## Sus scrofa PACSIN2, Protein kinase C and casein kinase substrate in neurons 2

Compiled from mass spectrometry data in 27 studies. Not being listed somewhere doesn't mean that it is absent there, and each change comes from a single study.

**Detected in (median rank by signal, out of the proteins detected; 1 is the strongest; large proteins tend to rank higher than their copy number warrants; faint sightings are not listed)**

endometrium | #460 of 5100 (1 study)
anterior pituitary cells | #660 of 6400 (1 study)
lung | #680 of 4600 (1 study)
lung lower lobe | #640 of 3200 (1 study)
lung | #740 of 4200 (2 studies, 500 to 980)
lung upper lobe | #620 of 2900 (1 study)
artery | #580 of 2100 (1 study)
airway leukocytes | #630 of 2400 (1 study)
kidney | #760 of 3300 (1 study)
IPEC-J2 cells | #620 of 2000 (1 study)
IPEC-J2 cells (Sus scrofa with Salmonella enterica) | #620 of 2100 (1 study)
left ventricle | #990 of 5000 (1 study)
peripheral blood mononuclear cells | #780 of 2800 (1 study)
pancreatic ductal organoids | #1300 of 8300 (1 study)
pancreas | #1300 of 6500 (2 studies, 1100 to 1400)
right ventricle | #1100 of 5000 (1 study)
right atrium | #1200 of 5200 (1 study)
left atrium | #1300 of 5200 (1 study)
jejunum | #760 of 1300 (1 study)
pituitary gland | #1700 of 6400 (1 study)
cerebral cortex | #1500 of 4600 (1 study)
jejunum (Sus scrofa domesticus with Porcine epidemic diarrhea virus) | #810 of 1300 (1 study)
liver | #1800 of 5600 (1 study)
breast | #1200 of 2200 (1 study)
proximal colon | #1600 of 3500 (1 study)
heart left ventricle | #1700 of 3500 (1 study)
longissimus dorsi muscle | #2000 of 5100 (1 study)
fermented sausage (Sus scrofa with Lactococcus lactis) | #1300 of 1900 (1 study)
distal colon | #1800 of 3200 (1 study)
stomach fundus | #1700 of 2400 (1 study)
granulosa cells | #2300 of 4300 (1 study)
stomach pylorus | #2000 of 3000 (1 study)
skeletal muscle | #2100 of 3000 (1 study)
caudate nucleus | #2900 of 5100 (1 study)
duodenum | #2400 of 3500 (1 study)

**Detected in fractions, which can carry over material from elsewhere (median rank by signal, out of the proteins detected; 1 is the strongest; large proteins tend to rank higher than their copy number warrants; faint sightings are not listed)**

seminal plasma, extracellular vesicles | #240 of 1700 (2 studies, 220 to 260)
gastric parietal cells, stimulation-associated vesicles | #310 of 2400 (1 study)
gastric parietal cells, tubulovesicles | #320 of 2400 (1 study)

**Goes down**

longissimus dorsi muscle of large-body Lijiang pigs | 6 months vs 0 months old, large-body Lijiang pigs | 1.8-fold (n=3)
longissimus dorsi muscle of small-body Lijiang pigs | 6 months vs 0 months old, small-body Lijiang pigs | 1.8-fold (n=3)